## TG 22:5_32:1

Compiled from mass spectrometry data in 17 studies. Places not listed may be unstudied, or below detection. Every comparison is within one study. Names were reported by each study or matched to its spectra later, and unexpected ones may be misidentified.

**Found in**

• blood plasma (Homo sapiens) — 4 studies
• liver (Mus musculus) — 2 studies
• blood serum (Homo sapiens) — 1 study
• umbilical cord blood plasma (Homo sapiens) — 1 study
• MCF-7 cells (Homo sapiens) — 1 study
• feces (Homo sapiens) — 1 study
• A549 cells (Homo sapiens) — 1 study
• T3M4 cells (Homo sapiens) — 1 study
• bone marrow-derived macrophages (Mus musculus) — 1 study
• liver tumor (Mus musculus) — 1 study
• blood plasma (Mus musculus) — 1 study
• white adipose tissue (Myotis lucifugus) — 1 study
• liver (Rattus norvegicus) — 1 study

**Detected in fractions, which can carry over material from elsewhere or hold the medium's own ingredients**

• SH-SY5Y cells, endolysosomes (Homo sapiens) — 1 study

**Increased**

• bone marrow-derived macrophages from male C57BL/6J mice | acetylated LDL preload vs untreated | 6.5-fold (n=4)
• bone marrow-derived macrophages from male C57BL/6J mice | TLR3 ligand (48 h) vs untreated | 20-fold (n=4)
• bone marrow-derived macrophages from male C57BL/6J mice | TLR4 ligand (48 h) vs untreated | 30-fold (n=4)
• bone marrow-derived macrophages from male C57BL/6J mice | TLR7 ligand (48 h) vs untreated | 1.8-fold (n=4); this study has 5 more such comparisons
• bone marrow-derived macrophages differentiated in culture from C57BL/6J mice | TLR3 ligand (24 h) vs untreated | 4.6-fold (n=4)
• bone marrow-derived macrophages differentiated in culture from C57BL/6J mice | TLR4 ligand (24 h) vs untreated | 2.1-fold (n=4)
• bone marrow-derived macrophages differentiated in culture from C57BL/6J mice | TLR9 ligand (24 h) vs untreated | 1.5-fold (n=4)
• bone marrow-derived macrophages differentiated in culture from C57BL/6J mice | TLR2 ligand (48 h) vs untreated | 1.6-fold (n=4); this study has 4 more such comparisons
• bone marrow-derived macrophages from C57BL/6J mice, wild-type | interferon-gamma vs untreated | 2.7-fold (n=4)
• bone marrow-derived macrophages from C57BL/6J mice, wild-type | TLR3 ligand vs untreated | 12-fold (n=4)
• bone marrow-derived macrophages from C57BL/6J mice, wild-type | TLR4 ligand vs untreated | 4.6-fold (n=4)
• bone marrow-derived macrophages from C57BL/6J mice, wild-type | TLR4 ligand plus interferon-gamma vs untreated | 16-fold (n=4); this study has 3 more such comparisons
• liver of adult male C57BL/6N mice | high fat diet vs control diet, both PBS injected | 6.8-fold (n=4)
• human MCF-7 breast cancer cells | giredestrant (7 days) vs DMSO | 2.2-fold (n=4)
• human MCF-7 breast cancer cells | giredestrant (14 days) vs DMSO | 1.6-fold (n=4)
• human MCF-7 breast cancer cells | giredestrant (1 nM, 7 days) vs DMSO | 2.8-fold (n=4)
• human MCF-7 breast cancer cells | palbociclib (200 nM, 7 days) vs DMSO | 1.6-fold (n=4)
• human MCF-7 breast cancer cells | giredestrant plus palbociclib (7 days) vs DMSO | 5.8-fold (n=4)
• human T-47D breast cancer cells | giredestrant (1 nM, 7 days) vs DMSO | 1.6-fold (n=4)
• human T-47D breast cancer cells | giredestrant plus palbociclib (7 days) vs DMSO | 1.8-fold (n=4)

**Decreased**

• plasma of mice bearing WM3311 human melanoma xenografts | long-chain triglyceride ketogenic diet vs control diet | 1.7-fold (n=10)